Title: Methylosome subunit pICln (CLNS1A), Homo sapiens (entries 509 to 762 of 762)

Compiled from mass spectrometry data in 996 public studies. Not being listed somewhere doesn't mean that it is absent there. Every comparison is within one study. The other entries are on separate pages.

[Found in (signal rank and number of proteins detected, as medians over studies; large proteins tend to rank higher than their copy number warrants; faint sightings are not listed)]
CD4+CCR6+ T cells | rank 3000 of 5000 (1 study)
hippocampus | rank 2800 of 4100 (1 study)
pancreatic neuroendocrine neoplasm | rank 3600 of 7000 (1 study)
Hep3B2.1-7 cells | rank 3500 of 6600 (1 study)
MDA-MB-231-LM2 cells | rank 3300 of 5600 (1 study)
MUTZ-3 cells | rank 2800 of 4200 (1 study)
MEL202 R625G-DEG cells | rank 3900 of 7900 (1 study)
sperm | rank 3100 of 5000 (3 studies, 3100 to 3600)
testis | rank 3400 of 5700 (1 study)
PNT1A cells | rank 3200 of 5300 (1 study)
iPSC-derived microglia | rank 3600 of 6700 (2 studies, 3600 to 3700)
astrocytes (Homo sapiens with Severe acute respiratory syndrome coronavirus 2) | rank 3300 of 5600 (1 study)
DKFZ-BT66 cells | rank 3400 of 5700 (1 study)
SK-MEL-28 cells | rank 4600 of 11000 (1 study)
foreskin fibroblasts | rank 3100 of 4800 (1 study)
LNCaP AI cells | rank 3700 of 6700 (1 study)
pancreas | rank 3600 of 6300 (2 studies, 2700 to 4400)
pancreatic tumor | rank 3900 of 7600 (3 studies, 1400 to 4600)
ovarian carcinoma | rank 3000 of 4400 (1 study)
MD55A3 cells | rank 4000 of 7700 (1 study)
breast | rank 3700 of 6600 (2 studies, 3300 to 4100)
Capan-2 cells | rank 3200 of 4900 (1 study)
cancer-associated fibroblasts | rank 3700 of 6400 (1 study)
astrocytes (Homo sapiens with Human immunodeficiency virus 1 with Severe acute respiratory syndrome coronavirus 2) | rank 3500 of 5600 (1 study)
bronchial epithelial cells | rank 3100 of 4600 (2 studies, 2500 to 3800)
mesenchymal stem cells | rank 4000 of 7200 (2 studies, 3600 to 4400)
HaCaT cells (Homo sapiens with Human alphaherpesvirus 1) | rank 3900 of 6600 (1 study)
A-498 cells | rank 3500 of 5300 (2 studies, 2000 to 5000)
PEO1 cells | rank 3800 of 6300 (1 study)
ARPE-19 cells | rank 3900 of 6600 (2 studies, 2600 to 5200)
GP2d cells | rank 3800 of 6200 (1 study)
cerebral cortex | rank 3800 of 6200 (2 studies)
prostate cancer organoids | rank 4100 of 7100 (1 study)
liver spheroids | rank 3800 of 5900 (1 study)
Panc 10.05 cells | rank 3600 of 5500 (1 study)
neutrophils | rank 3500 of 5000 (1 study)
fibroblasts (Homo sapiens with Murine respirovirus) | rank 4200 of 7300 (1 study)
LS180 cells | rank 5200 of 11000 (1 study)
H4 cells | rank 3500 of 5100 (1 study)
Huh7 cells (Homo sapiens with SARS coronavirus) | rank 4000 of 6500 (1 study)
tumor | rank 3900 of 6200 (1 study)
SK-MEL-147 cells | rank 4500 of 8000 (1 study)
A549-hACE2 cells (Homo sapiens with Severe acute respiratory syndrome coronavirus 2) | rank 4100 of 6700 (1 study)
temporal cortex | rank 3700 of 5300 (1 study)
HFFF-TERT fibroblasts (Homo sapiens with Human betaherpesvirus 5) | rank 4200 of 7000 (2 studies, 3600 to 4900)
bone marrow mesenchymal stromal cells | rank 3900 of 5800 (1 study)
bronchial epithelial cells (Homo sapiens with Severe acute respiratory syndrome coronavirus 2) | rank 3800 of 5400 (1 study)
A549-hACE2 cells | rank 4200 of 6700 (1 study)
synovial membrane | rank 4300 of 7000 (1 study)
liver sinusoidal endothelial cells | rank 4300 of 6800 (1 study)
HFFF2 cells (Homo sapiens with Human betaherpesvirus 5) | rank 4300 of 6800 (1 study)
BLM cells | rank 4600 of 7700 (1 study)
thoracic aorta | rank 4300 of 6800 (1 study)
HPAC cells | rank 4100 of 6100 (1 study)
A549 cells (Homo sapiens with Simian adenovirus Y25 with Severe acute respiratory syndrome coronavirus 2) | rank 4200 of 6400 (1 study)
cervical squamous cell carcinoma cells | rank 4300 of 6300 (1 study)
NCI-H1975 cells | rank 4800 of 7900 (1 study)
HFFF2 cells | rank 4400 of 6700 (1 study)
trophectoderm-like cells | rank 5100 of 8600 (1 study)
valve interstitial cells | rank 4900 of 7600 (1 study)
fibroblasts (Homo sapiens with human cytomegalovirus) | rank 4600 of 6600 (1 study)
prefrontal cortex | rank 5600 of 8500 (1 study)

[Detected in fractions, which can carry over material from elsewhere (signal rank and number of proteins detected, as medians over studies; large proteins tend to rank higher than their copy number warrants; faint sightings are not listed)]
HEK293F cells, cytoplasm | rank 210 of 5700 (1 study)
T-47D cells, extracellular vesicles | rank 86 of 690 (1 study)
KG-1a cells, SMA-resistant membranes | rank 360 of 2700 (1 study)
HD-MB03 cells, nucleus | rank 360 of 2200 (1 study)
HEK293F cells, cytosol | rank 480 of 2900 (1 study)
fetal cortex cerebroids, insoluble extracellular matrix fraction | rank 540 of 2500 (1 study)
BLaER1 cells, chromatin | rank 750 of 4800 (1 study)
16HBE14o- cells, microvesicles | rank 740 of 3800 (1 study)
HEK293F cells, nucleus | rank 870 of 5100 (1 study)
apoptotic bodies, extracellular vesicles | rank 610 of 2200 (1 study)
SW480 cells, culture medium | rank 920 of 5100 (1 study)
BEAS-2B cells, cytoplasm | rank 860 of 3800 (1 study)
rhabdomyosarcoma cells, membranes | rank 980 of 4500 (1 study)
LS1034 cells, culture medium | rank 1100 of 5700 (1 study)
HCT116 cells, cytoplasm | rank 870 of 3200 (1 study)
HEK293 cells, cytosol | rank 910 of 3500 (1 study)
Jurkat cells, extracellular vesicles | rank 990 of 4100 (2 studies, 710 to 1300)
MDA-MB-231 cells, cytosol | rank 1100 of 4200 (1 study)
HEK293 cells, nucleoplasm | rank 1100 of 4000 (1 study)
16HBE14o- cells, microvesicles (Homo sapiens with Mycobacteroides abscessus) | rank 1300 of 4500 (1 study)
HEK293 cells, soluble fraction | rank 1200 of 4200 (1 study)
neuroblastoma xenograft, plasma membrane | rank 1300 of 4400 (1 study)

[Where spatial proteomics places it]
cytosol | U2OS cells, HEK293 cells, SGBS adipocytes, SGBS preadipocytes, CFBE41o- cells, A549 cells
cytosol, including cytoskeleton | HCC827 cells, MCF7 cells

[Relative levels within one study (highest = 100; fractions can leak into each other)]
haematopoietic and lymphoid cancer cell lines 100, bone cancer cell lines 79, urinary tract cancer cells 71, prostate cancer cell lines 69, down to central nervous system cancer cell lines 40
HCC1599 cells 100, HCC1937 cells 84, BT-549 cells 76, MDA-MB-231 cells 65, down to MDA-MB-453 cells 44
induced pluripotent stem cells 100, embryoid bodies 92, foreskin fibroblasts 34
KG-1a cells 100, OCI-AML2 cells 88, SET-2 cells 77, PLB-985 cells 77, down to ML-2 cells 30
U2OS cells 100, HEK293T cells 96, HCT116 cells 62, RPE1 cells 54
HLE cells 100, HLF cells 71, SNU-387 cells 55, Huh7 cells 42, down to HuH-6 cells 27
K562 cells 100, SK-MEL-147 cells 53, BLM cells 47, NCI-H1975 cells 44, down to NCI-H2030 cells 29
AsPC-1 cells 100, MIA PaCa-2 cells 96, SW1990 cells 75, PANC-1 cells 70, down to HPAC cells 48
HLE cells 100, PH5CM-LTb1 cells 96, HLF cells 71, SNU-387 cells 55, down to Huh-6 cells 27
NCI-H23 cells culture medium 100, NCI-H1437 cells culture medium 69, NCI-H1975 cells culture medium 36
NIH:OVCAR-3 cells 100, A2780 cells 16, KURAMOCHI cells 12, OVSAHO cells 12, down to CaOV3 cells 9
fractions of neural stem cells: whole 100, cytosol 98, nucleus 35
fractions of MDA-MB-231 cells: large extracellular vesicles 100, small extracellular vesicles 40, motile vesicles 29, blebbisomes 27

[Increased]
gemcitabine (20 nM, 24 h) vs untreated — human A375 melanoma cells — 2.1x (n=3)
EBV infection (2 days) vs uninfected — primary B cells isolated from human peripheral blood and cultured — 1.7x (n=3)
EBV infection (4 days) vs uninfected — primary B cells isolated from human peripheral blood and cultured — 2.4x (n=3)
EBV infection (7 days) vs uninfected — primary B cells isolated from human peripheral blood and cultured — 2.1x (n=3)
EBV infection (14 days) vs uninfected — primary B cells isolated from human peripheral blood and cultured — 2x (n=3)
EBV infection (28 days) vs uninfected — primary B cells isolated from human peripheral blood and cultured — 1.8x (n=3)
SARS-CoV-2 infection (24 h) vs mock — human Calu-3 cells — 1.4x (n=3)
STBD1 siRNA knockdown vs control siRNA — human clear cell renal cell carcinoma (ccRCC) cell line cells — 1.5x (n=3)
development group (neonates and infants) vs children and adults — brain microvessels isolated from post-mortem human cortex — 2x (n=10)
primary colorectal carcinoma vs normal adjacent mucosa — colon tissue of patients with metastatic colorectal cancer — 2.2x (n=4)
covalent PIN1 inhibitor CL41 vs DMSO — cultured human cells — 1.3x (n=2)
covalent PIN1 inhibitor CL71 vs DMSO — cultured human cells — 1.4x (n=2)
invasive carcinoma vs FOXJ1-negative epithelium — laser-microdissected epithelial cells from human fallopian tube lesions and high-grade serous carcinoma — 1.8x (n=6)
BRG1 knockout after 8 months vs early time point — human HCT116 colorectal cancer cells — 1.3x (n=2)
LYSET knockout vs wild type — lysosomes purified from human HEK293T cells — 1.8x (n=3)
iPSC 201B7 vs parental dermal fibroblasts — human induced pluripotent stem cells 201B7 vs human dermal fibroblasts HDF1388 in culture — 2.4x (n=3)
HSV-1 (MOI 1, 5 days) vs mock infection — human iPSC-derived (KOLF2.1J) neurons differentiated for 21 days — 1.8x (n=3)
chronic BRAF-inhibitor resistant vs parental, both DMSO-treated — human K029A melanoma cells — 1.5x (n=3)
pitavastatin plus GGPP vs pitavastatin alone, in BRAF-inhibitor resistant cells — human K029A melanoma cells — 1.3x (n=3)
ATP6V1E1 knockdown vs non-targeting control — lysosomes isolated by Lyso-IP from human K562 CRISPRi cells (total lysosomal extract) — 1.5x (n=3)
RUNX1 depletion vs control — RNA-crosslinked protein interphase (OOPS) from human KU812 cells — 1.5x (n=3)
hepatocellular carcinoma tumor vs adjacent non-tumor tissue — liver tissue from patients with hepatocellular carcinoma — 2.3x (n=124)
large cell neuroendocrine carcinoma vs adenocarcinoma — early-stage non-small cell lung cancer tumours — 1.3x (n=10)
stimulation (anti-CD3/CD28, IL-12, IL-18, 18 h) vs IL-2 only — IL-2 expanded human MAIT cells isolated from blood and cultured — 1.7x (n=4)
olaparib plus abiraterone (24 h) vs untreated — patient-derived organoids from metastatic prostate cancer (line B110L) — 2x (n=2)
12 h after enzymatic dissociation vs undissociated monolayer — human induced pluripotent stem cell-derived retinal pigment epithelium monolayers — 1.4x (n=3)
48 h after enzymatic dissociation vs undissociated monolayer — human induced pluripotent stem cell-derived retinal pigment epithelium monolayers — 1.6x (n=3)

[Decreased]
6 Gy irradiation (48 h) vs untreated, in PBRM1 knockout cells — human 1BR3-hTERT immortalized fibroblasts — 1.4x (n=2)
TGS1 knockdown vs control shRNA — human acute myeloid leukaemia cells — 1.7x (n=3)
osteogenic induction for 14 days vs growth medium (day 0), mock control cells — human ASC/TERT1 adipose-derived mesenchymal stem cells carrying an empty vector — 2.3x (n=3)
20 µM E2 vs untreated — human BT474 breast cancer cells — 1.5x (n=4)
3D culture vs 2D culture — human C3A hepatocellular carcinoma cells — 1.7x (n=3)
TWS119 (7 µmol/L) vs DMSO — chronically stimulated human primary CD8+ T cells expanded in culture — 1.6x (n=3)
1% O2 vs 20% O2 for 7 days — primary human coronary artery endothelial cells cultured for 7 days — 1.7x (n=5)
neurons vs neural progenitor cells — cortical neurons differentiated from human induced pluripotent stem cells vs neural progenitor cells differentiated from human induced pluripotent stem cells — 1.7x (n=6)
cortical organoids (IDMA medium) vs undifferentiated iPSCs — 10-week cortical organoids differentiated from human induced pluripotent stem cells vs human induced pluripotent stem cells (UCLiOO017-A-1 line) — quantified only in iPSC (n=3)
embryoid body differentiation vs undifferentiated stem cells — embryoid bodies differentiated from human HS980 embryonic stem cells vs human HS980 embryonic stem cells — 1.5x (n=3)
polychromatophilic stage vs late basophilic stage — FACS-sorted erythroid cells from in vitro differentiation of human CD34+ hematopoietic stem and progenitor cells — 1.9x (n=4)
YRDC knockdown vs control knockdown, both in high threonine medium — human GSC456 glioblastoma stem cells — 1.5x (n=4)
MRPS27 knockout vs wild type — human HEK293 cells — 2.5x (n=4)
MRPS31 knockout vs wild type — human HEK293 cells — 1.8x (n=4)
ATP5F1B knockout vs wild type — human HEK293 cells — 1.5x (n=3)
MG132 vs DMSO in complete medium — human HEK293T cells — 1.7x (n=4)
MG132 vs DMSO in cysteine-free medium — human HEK293T cells — 2x (n=4)
day 12 of hepatogenic differentiation vs day 0 undifferentiated — human induced pluripotent stem cells undergoing hepatogenic differentiation — 5.1x (n=4)
day 12 of HC3X differentiation vs day 0 undifferentiated — human induced pluripotent stem cells undergoing hepatogenic differentiation — 6.4x (n=4)
day 20 of HC3X differentiation vs day 0 undifferentiated — human induced pluripotent stem cells undergoing hepatogenic differentiation — 7.2x (n=4)
venetoclax-azacitidine resistant subline vs parental — human HL-60 acute myeloid leukemia cells — 1.7x (n=4)
Torin2 (24 h) vs DMSO — human HMC3 microglial cells — 2.2x (n=3)
miR-940 overexpression vs control pre-miR transfection — human HT-1080 fibrosarcoma cells — 1.7x (n=4)
ionizing radiation-induced senescence vs proliferating cells — human hTERT RPE-1 retinal pigment epithelial cells — 1.5x (n=4)
induced hepatocytes vs iPSCs, both control — induced hepatocytes differentiated from human iPSCs in culture vs human induced pluripotent stem cells — 2.6x (n=5)
Ngn2-induced neurons (18 days) vs hiPSCs — human hiPSC-derived Ngn2-induced neurons vs human hiPSCs — 2.7x (n=2)
day 2 vs day 0 of neuronal differentiation — H9 human embryonic stem cells differentiating into induced neurons by NGN2 induction — 1.5x (n=2)
day 4 vs day 0 of neuronal differentiation — H9 human embryonic stem cells differentiating into induced neurons by NGN2 induction — 1.7x (n=2)
day 6 vs day 0 of neuronal differentiation — H9 human embryonic stem cells differentiating into induced neurons by NGN2 induction — 2x (n=2)
day 8 vs day 0 of neuronal differentiation — H9 human embryonic stem cells differentiating into induced neurons by NGN2 induction — 1.8x (n=2); this study has 2 more such comparisons
9 days of differentiation vs undifferentiated iPSCs — human iPSC-derived NGN2-induced glial-free excitatory neurons (igNeurons) differentiated from iPSCs — 1.6x (n=3)
day 40 neurons vs undifferentiated iPSCs — human iPSC-derived NGN2-induced glial-free excitatory neurons (igNeurons) differentiated from iPSCs — 3.3x (n=3)
day 7 of neuronal induction vs undifferentiated iPSCs — human iPSC-derived cells carrying doxycycline-inducible NGN2, cultured feeder-free — 3x (n=3)
day 14 of neuronal induction vs undifferentiated iPSCs — human iPSC-derived cells carrying doxycycline-inducible NGN2, cultured feeder-free — 2.5x (n=3)
iPSC-derived endothelial cells (day 21) vs undifferentiated iPSCs — human iPSC-derived endothelial cells vs human induced pluripotent stem cells — 2.1x (n=3)
day 3 of neuronal differentiation vs undifferentiated iPSCs — human KOLF2.1J iPSCs differentiated into neurons in culture — 1.8x (n=5)
day 7 of neuronal differentiation vs undifferentiated iPSCs — human KOLF2.1J iPSCs differentiated into neurons in culture — 4x (n=5)
day 10 of neuronal differentiation vs undifferentiated iPSCs — human KOLF2.1J iPSCs differentiated into neurons in culture — 2.6x (n=5)
day 14 of neuronal differentiation vs undifferentiated iPSCs — human KOLF2.1J iPSCs differentiated into neurons in culture — 4.7x (n=5); this study has 2 more such comparisons
day 5 vs day 0 of doxycycline-induced NGN3 differentiation — human NGN3-inducible iPSC-derived neurons (NGN3m line) differentiated in culture — 1.7x (n=3)
day 4 of differentiation vs day 0 iPSCs — human Ff-I01 iPSCs differentiated into hepatocyte-like cells in 2D culture — 1.8x (n=2)
day 7 of differentiation vs day 0 iPSCs — human Ff-I01 iPSCs differentiated into hepatocyte-like cells in 2D culture — 3x (n=3)
day 9 of differentiation vs day 0 iPSCs — human Ff-I01 iPSCs differentiated into hepatocyte-like cells in 2D culture — 3x (n=3)
day 11 of differentiation vs day 0 iPSCs — human Ff-I01 iPSCs differentiated into hepatocyte-like cells in 2D culture — 4.4x (n=3); this study has 3 more such comparisons
apical-out suspension culture vs Matrigel culture, both in differentiation medium for 6 days — human jejunal enteroids derived from adult stem cells — 3x (n=4)
PMA vs untreated, in SNORD127-inactivated cells — human K562 cells with SNORD127 gene inactivated — 1.8x (n=3)
PMA vs untreated, in SNORD91A-inactivated cells — human K562 cells with SNORD91A gene inactivated — 1.6x (n=4)
LNCaP prostate cancer cells vs benign RWPE-1 cells, both in MEM — human LNCaP prostate cancer cells vs human RWPE-1 benign prostate epithelial cells — 1.5x (n=3)
10 nM R1881 vs ethanol vehicle — human LNCaP cells grown in charcoal-stripped serum medium — 1.9x (n=3)
day 15 of differentiation vs day 0, wild type — human LUHMES cells differentiated towards neurons in culture — 3.6x (n=3)
TGF-β1 (10 days) vs untreated — human MCF10A cells — 1.6x (n=2)
STARD7 shRNA knockdown vs control shRNA — human MCF7 breast cancer cells — 2x (n=3)
palbociclib (7 days) vs DMSO, in serum-containing medium — human MDA-MB-231 breast cancer cells — 1.6x (n=2)
palbociclib (7 days) vs DMSO, serum-free medium for the last 24 h — human MDA-MB-231 breast cancer cells — 1.4x (n=3)
radioresistant vs parental (radiosensitive) — human MDA-MB-231 triple-negative breast cancer cells — 2.2x (n=3)
BCL2 inhibitor (72 h) vs DMSO — human high-grade serous ovarian cancer cells — 2.1x (n=3)
MEK inhibitor (72 h) vs DMSO — human high-grade serous ovarian cancer cells — 1.6x (n=3)
compound T (48 h) vs DMSO — human PC3 cells — 1.5x (n=3)
day 3 vs day 0 of neuronal induction, 2D culture — human ReNcell neural stem cells differentiated into neurons — 2x (n=2)
day 8 vs day 0 of neuronal induction, 2D culture — human ReNcell neural stem cells differentiated into neurons — 1.9x (n=2)
day 18 vs day 0 of neuronal induction, 2D culture — human ReNcell neural stem cells differentiated into neurons — 2.1x (n=2)
day 18 vs day 0 of neuronal induction, 3D culture — human ReNcell neural stem cells differentiated into neurons — 1.7x (n=2)
palbociclib 6 days vs 2 days — human RPE1 cells arrested in G1 with palbociclib — 1.5x (n=3)
FT671 vs DMSO, undifferentiated — human SH-SY5Y neuroblastoma cells — 2.1x (n=3)
retinoic acid in 10% FBS for 6 days vs undifferentiated — human SH-SY5Y neuroblastoma cells — 2.5x (n=3)
retinoic acid then retinoic acid plus TPA in 10% FBS for 6 days vs undifferentiated — human SH-SY5Y neuroblastoma cells — 3.7x (n=3)
retinoic acid in 3% FBS for 6 days vs undifferentiated — human SH-SY5Y neuroblastoma cells — 2.4x (n=3)
retinoic acid then retinoic acid plus TPA in 3% FBS for 6 days vs undifferentiated — human SH-SY5Y neuroblastoma cells — 2.1x (n=3)
hypoxia vs normoxia, both at pH 7.4 — human SW1222 colorectal cancer cells — 1.9x (n=3)
hypoxia vs normoxia, both at pH 6.4 — human SW1222 colorectal cancer cells — 2.4x (n=3)
SW620 vs SW480 cells — human SW620 colorectal adenocarcinoma cells vs human SW480 colorectal adenocarcinoma cells — 1.5x (n=3)
PMA-differentiated M0 macrophages vs undifferentiated THP-1 monocytes — PMA-differentiated human THP-1 macrophages vs human THP-1 cells — 2.7x (n=3)
2% DMSO vs N2B27 medium without DMSO — human naive pluripotent stem cells differentiated in 2D culture toward trophectoderm — 1.9x
temozolomide for 3 days vs untreated — human U251 glioblastoma cells under continuous temozolomide treatment — 1.6x (n=5)
temozolomide for 6 days vs untreated — human U251 glioblastoma cells under continuous temozolomide treatment — 1.6x (n=5)

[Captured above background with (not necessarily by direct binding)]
V5-CT45 pull-down vs V5 alone — anti-V5 pull-downs from human COV318 ovarian cancer cells — quantified only in COV318 V5-CT45 (n=3)
IL-12alpha co-IP vs empty vector, both UV-irradiated — co-immunoprecipitates from transfected human cells — 6x (n=3)
IL-23alpha co-IP vs empty vector, both UV-irradiated — co-immunoprecipitates from transfected human cells — 5.1x (n=3)
RAF1 catalytic domain-TurboID vs GFP-TurboID, both in full medium — streptavidin pull-downs of biotinylated proteins from human cells with doxycycline-inducible TurboID fusions — 2.3x (n=3)
RAF1 catalytic domain-TurboID vs GFP-TurboID, both amino acid starved for 30 min — streptavidin pull-downs of biotinylated proteins from human cells with doxycycline-inducible TurboID fusions — 2.2x (n=3)
biotin labeling vs no biotin, both after bafilomycin A1 pretreatment — streptavidin pull-downs from human cells expressing miniTurbo-OPTN-GFP — 4.2x (n=4)
APEX2-CFTR WT pull-down vs non-transfected cells — streptavidin pull-downs of biotinylated proteins from human HEK293 cells — quantified only in APEX2-CFTR WT (n=3)
EHMT2-BirA*Flag pull-down vs BirA*Flag alone — streptavidin pull-downs from human HEK293 cells — quantified only in EHMT2 BioID (n=3)
eGFP-FAN1 pull-down vs parental cells without GFP-FAN1 — GFP-Trap pull-downs from nuclear-enriched extracts of human HEK293 Flp-In T-REx cells — 3.4x (n=4)
anti-TOMM20 antibody vs control IgG — antibody-guided proximity-labeling pull-downs from human HEK293T cells — 15x (n=3)
ARL6IP1-FAM134B heterodimer (V1-ARL6IP1/V2-FAM134B) pull-down vs Venus control — GFP-Trap pull-downs from human HEK293T cells transiently expressing split-Venus constructs — 2.4x (n=3)
APEX2-HspB2 with equimolar HspB3 vs APEX2-NLS control — streptavidin pull-downs of biotinylated proteins from human HEK293T cells — 3x (n=2)
FICD-FLAG pull-down vs untagged FICD control — anti-FLAG pull-downs from human HEK293T cells co-expressing FICD and PLD3 — 2.2x (n=3)
Flag-p62 pull-down vs empty vector pull-down — anti-Flag pull-downs from human HEK293T cells — 20x (n=3)
TOMM22-FLAG pull-down vs empty vector pull-down, both after tBu-PhoX crosslinking — anti-FLAG pull-downs from mitochondria of human HEK293T cells — 16x (n=5)
GFP-SNRPD2 pull-down vs GFP alone — anti-GFP pull-downs from human Hs578T breast cancer cells expressing GFP-tagged bait vs anti-GFP pull-downs from human Hs578T breast cancer cells expressing GFP — quantified only in SNRPD2 (n=4)
CCDC88A-ALK pull-down vs empty vector pull-down — affinity purifications from immortalized normal human astrocytes — 2.6x (n=3)
Menin-GFP pull-down vs control agarose beads, VTP-50469 treated cells — nuclear extract pull-downs from human MV4-11 cells expressing doxycycline-induced Menin-GFP — quantified only in VTP Menin-GFP (n=3)
V5-CT45 pull-down vs V5 alone — anti-V5 pull-downs from human OVCAR5 ovarian cancer cells — quantified only in OVCAR5 V5-CT45 (n=3)
anti-phospho-STAT3 (Y705) pull-down vs IgG control pull-down, scrambled siRNA — pull-downs from human primary CD4+ T cells differentiated in culture into Th17 cells — quantified only in Scrambled pSTAT3 (n=4)
GFP-VPS4a pull-down vs GFP control pull-down — anti-GFP pull-downs from human U2OS cells — quantified only in VPS4a bait (n=3)

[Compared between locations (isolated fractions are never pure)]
cancer-associated fibroblasts vs cancer cell lines — Homo sapiens — 2.3x lower (n=3)
nucleus vs cytosol, resting cells — Homo sapiens CD4+ T cells — 2.7x lower (n=3)
membrane/organelle fraction vs cytosol, resting cells — Homo sapiens CD4+ T cells — 2.6x lower (n=3)
nucleus vs cytoplasm in mock-infected cells — Homo sapiens cultured cells — 4.8x lower (n=4)
fibroblasts vs iPSCs — Homo sapiens — 2.9x lower (n=3)
foreskin fibroblasts vs HS980 embryonic stem cells — Homo sapiens — 1.5x lower (n=3)
nuclear vs cytoplasmic fraction, mock-infected — Homo sapiens foreskin fibroblasts — 8.5x lower (n=3)
nuclear fraction vs cytoplasmic fraction — Homo sapiens HEK293F cells — 3.8x lower (n=4)
microsomes vs cell lysate — human HEK293T cells expressing cleavable epitope-tagged REEP5 — 1.6x lower (n=3)
microsomes vs cell lysate — human HEK293T cells expressing cleavable epitope-tagged SEC61b — 2.1x lower (n=3)
HLE cells vs PH5CH hepatocytes — Homo sapiens — 3x higher (n=3)
Huh-7 Lunet hepatoma cells vs HEK293 cells — Homo sapiens — 2.5x lower (n=4)
KURAMOCHI vs NIHOVCAR3 cells — Homo sapiens — 8.1x lower (n=6)
nucleus vs whole cell input — human neural stem cells — 2.4x lower (n=4)
nucleus vs cytosol — human neural stem cells — 2.6x lower (n=4)
hSYN1::dTomato+ neurons vs SOX2::EGFP+ progenitors at day 40 — Homo sapiens — 1.7x lower (n=3)
hSYN1::dTomato+ neurons vs SOX2::EGFP+ progenitors at day 60 — Homo sapiens — 1.4x lower (n=3)
PC3 vs 22RV1 cells, both vehicle controls in full medium — Homo sapiens — 1.9x lower (n=2)
RKO cells vs iPSCs — Homo sapiens — 1.5x lower (n=3)
small extracellular vesicles vs cell lysate — human SW620 colorectal cancer cells — 2.5x lower (n=3)

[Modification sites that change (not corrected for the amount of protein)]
S102 phosphorylation (P54105): cardiac progenitor cell EVs (30 min) vs PBS — human HMEC-1 microvascular endothelial cells — 1.5x lower (n=3)
S102 phosphorylation (P54105): activation for 6 h vs unstimulated — human Jurkat T cells — 2.6x lower (n=3)
S102 phosphorylation (P54105): overnight delay vs direct processing, both snap-frozen — mononuclear cells from acute myeloid leukemia patient blood, snap-frozen — 2.8x lower (n=2)
S102 phosphorylation (P54105): 2 µM rosiglitazone vs solvent control — differentiated human SGBS adipocytes at day 12 — 1.5x higher (n=4)
S102 phosphorylation (P54105): MRTX1257 (72 h) vs DMSO — human SW837 colorectal cancer cells — 1.3x lower (n=4)
S195 phosphorylation (P54105): 10% serum (10 min) vs untreated — human cardiac myocytes (HCM) in culture — 4.4x higher (n=4)
S195 phosphorylation (P54105): 10% serum (10 min) vs untreated — human HaCaT cells — 4.2x higher (n=4)
S210 phosphorylation (P54105): okadaic acid vs untreated — human retinal pigment epithelial cells — 3.8x higher (n=3)
Y200 phosphotyrosine (P54105): BTK L528W vs wild-type BTK, both DMSO-treated — human TMD8 lymphoma cells expressing BTK — 1.5x higher (n=2)
Y200 phosphotyrosine (P54105): pirtobrutinib vs DMSO in wild-type BTK cells — human TMD8 lymphoma cells expressing BTK — 2.9x lower (n=2)
Y200 phosphotyrosine (P54105): pirtobrutinib vs DMSO in BTK L528W cells — human TMD8 lymphoma cells expressing BTK — 5.7x lower (n=3)
Y214 phosphorylation (P54105): 30 min anti-IgM stimulation vs unstimulated, both with DMSO solvent — human BL-2 Burkitt lymphoma cells — 1.7x higher (n=2)